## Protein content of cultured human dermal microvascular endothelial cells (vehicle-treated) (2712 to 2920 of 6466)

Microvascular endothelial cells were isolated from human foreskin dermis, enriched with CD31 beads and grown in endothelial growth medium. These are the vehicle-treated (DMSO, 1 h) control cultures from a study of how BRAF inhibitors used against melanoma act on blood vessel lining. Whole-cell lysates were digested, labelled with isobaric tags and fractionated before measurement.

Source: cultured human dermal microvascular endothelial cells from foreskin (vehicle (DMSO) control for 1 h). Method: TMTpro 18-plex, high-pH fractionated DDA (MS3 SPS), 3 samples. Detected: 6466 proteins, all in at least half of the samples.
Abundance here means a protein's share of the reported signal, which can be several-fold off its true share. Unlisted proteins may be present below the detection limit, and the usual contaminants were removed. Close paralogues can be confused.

  TMA7 [Q9Y2S6] — 94 ppm
  RAB3GAP1 [Q15042] — 94 ppm
  TGFBI [Q15582] — 94 ppm
  GLMN [Q92990] — 94 ppm
  GOLIM4 [O00461] — 93 ppm
  ARL3 [P36405] — 93 ppm
  MFN1 [Q8IWA4] — 93 ppm
  WDR36 [Q8NI36] — 93 ppm
  DIP2A [Q14689] — 93 ppm
  ISYNA1 [Q9NPH2] — 93 ppm
  NUP107 [P57740] — 93 ppm
  SNRNP40 [Q96DI7] — 93 ppm
  CCDC86 [Q9H6F5] — 93 ppm
  TTC7B [Q86TV6] — 93 ppm
  LARS2 [Q15031] — 93 ppm
  SYTL4 [Q96C24] — 93 ppm
  GTF2F2 [P13984] — 93 ppm
  GOLM1 [Q8NBJ4] — 93 ppm
  STRIP1 [Q5VSL9] — 93 ppm
  SSR3 [Q9UNL2] — 93 ppm
  STK25 [O00506] — 93 ppm
  NDUFA12 [Q9UI09] — 93 ppm
  COX5A [P20674] — 93 ppm
  BCL10 [O95999] — 92 ppm
  DDX28 [Q9NUL7] — 92 ppm
  GABPA [Q06546] — 92 ppm
  CCN2 [P29279] — 92 ppm
  COASY [Q13057] — 92 ppm
  HMGCS1 [Q01581] — 92 ppm
  BOD1L1 [Q8NFC6] — 92 ppm
  MRPL3 [P09001] — 92 ppm
  SDHA [P31040] — 92 ppm
  ITGB3 [P05106] — 92 ppm
  UBXN1 [Q04323] — 92 ppm
  WDR18 [Q9BV38] — 92 ppm
  YY1 [P25490] — 92 ppm
  H6PD [O95479] — 92 ppm
  IKBKG [Q9Y6K9] — 92 ppm
  NRP2 [O60462] — 92 ppm
  GNB2 [P62879] — 92 ppm
  PHKB [Q93100] — 92 ppm
  ACOX1 [Q15067] — 92 ppm
  PROX1 [Q92786] — 92 ppm
  CHMP2B [Q9UQN3] — 92 ppm
  ZMIZ1 [Q9ULJ6] — 92 ppm
  DNAJC2 [Q99543] — 92 ppm
  STRN4 [Q9NRL3] — 92 ppm
  CAMK2G [Q13555] — 92 ppm
  STX3 [Q13277] — 92 ppm
  DAAM1 [Q9Y4D1] — 92 ppm
  WDR70 [Q9NW82] — 92 ppm
  SCARB1 [Q8WTV0] — 92 ppm
  UVRAG [Q9P2Y5] — 92 ppm
  MED16 [Q9Y2X0] — 92 ppm
  MRPS9 [P82933] — 92 ppm
  IDI1 [Q13907] — 92 ppm
  PPP4C [P60510] — 91 ppm
  ZSWIM8 [A7E2V4] — 91 ppm
  ATG16L1 [Q676U5] — 91 ppm
  FAH [P16930] — 91 ppm
  RPL26 [P61254] — 91 ppm
  ATP11A [P98196] — 91 ppm
  NDUFC2 [O95298] — 91 ppm
  FEN1 [P39748] — 91 ppm
  CISD2 [Q8N5K1] — 91 ppm
  ISCU [Q9H1K1] — 91 ppm
  CTPS2 [Q9NRF8] — 91 ppm
  UQCRFS1 [P47985] — 91 ppm
  LCLAT1 [Q6UWP7] — 91 ppm
  VTA1 [Q9NP79] — 91 ppm
  IMP4 [Q96G21] — 91 ppm
  WDR26 [Q9H7D7] — 91 ppm
  INTS13 [Q9NVM9] — 91 ppm
  RDH13 [Q8NBN7] — 90 ppm
  TERF2IP [Q9NYB0] — 90 ppm
  ASCC2 [Q9H1I8] — 90 ppm
  TAX1BP3 [O14907] — 90 ppm
  BMP2K [Q9NSY1] — 90 ppm
  STX12 [Q86Y82] — 90 ppm
  WASHC3 [Q9Y3C0] — 90 ppm
  DNAJC10 [Q8IXB1] — 90 ppm
  CDC16 [Q13042] — 90 ppm
  ARMCX1 [Q9P291] — 90 ppm
  PRMT5 [O14744] — 90 ppm
  FDFT1 [P37268] — 90 ppm
  CNTNAP1 [P78357] — 90 ppm
  H1-4 [P10412] — 89 ppm
  TMED4 [Q7Z7H5] — 89 ppm
  ACSF3 [Q4G176] — 89 ppm
  RNPS1 [Q15287] — 89 ppm
  LGALS3 [P17931] — 89 ppm
  DNAJB1 [P25685] — 89 ppm
  RAB11FIP1 [Q6WKZ4] — 89 ppm
  PFKFB3 [Q16875] — 89 ppm
  CDK2 [P24941] — 89 ppm
  ISOC1 [Q96CN7] — 89 ppm
  CD55 [P08174] — 89 ppm
  RBM15 [Q96T37] — 89 ppm
  PPIE [Q9UNP9] — 89 ppm
  WWC3 [Q9ULE0] — 89 ppm
  CC2D1B [Q5T0F9] — 89 ppm
  NDUFB9 [Q9Y6M9] — 89 ppm
  ACSL1 [P33121] — 89 ppm
  ALDH16A1 [Q8IZ83] — 88 ppm
  TMEM30A [Q9NV96] — 88 ppm
  RBMS2 [Q15434] — 88 ppm
  NDUFA5 [Q16718] — 88 ppm
  IGBP1 [P78318] — 88 ppm
  TM9SF2 [Q99805] — 88 ppm
  WDR46 [O15213] — 88 ppm
  STARD13 [Q9Y3M8] — 88 ppm
  PPP6C [O00743] — 88 ppm
  MDC1 [Q14676] — 88 ppm
  PPWD1 [Q96BP3] — 88 ppm
  PREX2 [Q70Z35] — 88 ppm
  DDX3Y [O15523] — 88 ppm
  NUP58 [Q9BVL2] — 88 ppm
  BCL2L13 [Q9BXK5] — 88 ppm
  PIGS [Q96S52] — 88 ppm
  CCPG1 [Q9ULG6] — 88 ppm
  ARFGAP1 [Q8N6T3] — 88 ppm
  PRKAG2 [Q9UGJ0] — 88 ppm
  TPD52 [P55327] — 88 ppm
  MTHFR [P42898] — 88 ppm
  SNX17 [Q15036] — 88 ppm
  POLB [P06746] — 87 ppm
  PRKAR2B [P31323] — 87 ppm
  NAXD [Q8IW45] — 87 ppm
  SLC12A9 [Q9BXP2] — 87 ppm
  DPAGT1 [Q9H3H5] — 87 ppm
  NGDN [Q8NEJ9] — 87 ppm
  ATP11B [Q9Y2G3] — 87 ppm
  CELF2 [O95319] — 87 ppm
  YTHDF3 [Q7Z739] — 87 ppm
  RHOG [P84095] — 87 ppm
  STX5 [Q13190] — 87 ppm
  NDUFB10 [O96000] — 87 ppm
  NR2F2 [P24468] — 87 ppm
  PPM1A [P35813] — 87 ppm
  POLR1G [O15446] — 87 ppm
  STK3 [Q13188] — 87 ppm
  NPTN [Q9Y639] — 87 ppm
  EPB41L5 [Q9HCM4] — 87 ppm
  GRK2 [P25098] — 86 ppm
  DNPH1 [O43598] — 86 ppm
  SZRD1 [Q7Z422] — 86 ppm
  TOLLIP [Q9H0E2] — 86 ppm
  ABCB10 [Q9NRK6] — 86 ppm
  GCDH [Q92947] — 86 ppm
  NDUFB7 [P17568] — 86 ppm
  PSME3IP1 [Q9GZU8] — 86 ppm
  PCNP [Q8WW12] — 86 ppm
  DHX37 [Q8IY37] — 86 ppm
  CCS [O14618] — 86 ppm
  TOM1 [O60784] — 86 ppm
  SEC23B [Q15437] — 85 ppm
  UBE2V1 [Q13404] — 85 ppm
  PCID2 [Q5JVF3] — 85 ppm
  POGLUT1 [Q8NBL1] — 85 ppm
  BNIP1 [Q12981] — 85 ppm
  RIMOC1 [A6NDU8] — 85 ppm
  MICALL1 [Q8N3F8] — 85 ppm
  MPDU1 [O75352] — 85 ppm
  H1-10 [Q92522] — 85 ppm
  NT5C3A [Q9H0P0] — 85 ppm
  GLA [P06280] — 85 ppm
  ZNF185 [O15231] — 85 ppm
  OGFR [Q9NZT2] — 85 ppm
  MTMR6 [Q9Y217] — 85 ppm
  GAR1 [Q9NY12] — 85 ppm
  RRAGC [Q9HB90] — 85 ppm
  BLVRB [P30043] — 85 ppm
  NUDT15 [Q9NV35] — 85 ppm
  METAP1 [P53582] — 85 ppm
  WDR5 [P61964] — 85 ppm
  NDUFS8 [O00217] — 84 ppm
  PRKCH [P24723] — 84 ppm
  MCUB [Q9NWR8] — 84 ppm
  SEL1L [Q9UBV2] — 84 ppm
  MCMBP [Q9BTE3] — 84 ppm
  KGD4 [P82909] — 84 ppm
  PAFAH1B3 [Q15102] — 84 ppm
  EXOSC7 [Q15024] — 84 ppm
  CHMP5 [Q9NZZ3] — 84 ppm
  NDUFA10 [O95299] — 84 ppm
  DCAKD [Q8WVC6] — 84 ppm
  ADAM10 [O14672] — 84 ppm
  KIF1B [O60333] — 84 ppm
  RRP1B [Q14684] — 84 ppm
  RNF31 [Q96EP0] — 84 ppm
  ATP9A [O75110] — 84 ppm
  POLR2L [P62875] — 84 ppm
  CISD1 [Q9NZ45] — 84 ppm
  DDX20 [Q9UHI6] — 84 ppm
  NDUFAF2 [Q8N183] — 84 ppm
  EPN1 [Q9Y6I3] — 84 ppm
  GNE [Q9Y223] — 84 ppm
  HHIP [Q96QV1] — 83 ppm
  WIPI2 [Q9Y4P8] — 83 ppm
  POLD1 [P28340] — 83 ppm
  ZDHHC13 [Q8IUH4] — 83 ppm
  VPS8 [Q8N3P4] — 83 ppm
  MRPL45 [Q9BRJ2] — 83 ppm
  WDR48 [Q8TAF3] — 83 ppm
  P2RX4 [Q99571] — 83 ppm
  KIAA1671 [Q9BY89] — 83 ppm
  CAMK1 [Q14012] — 83 ppm
  RPL7L1 [Q6DKI1] — 83 ppm
  WTAP [Q15007] — 83 ppm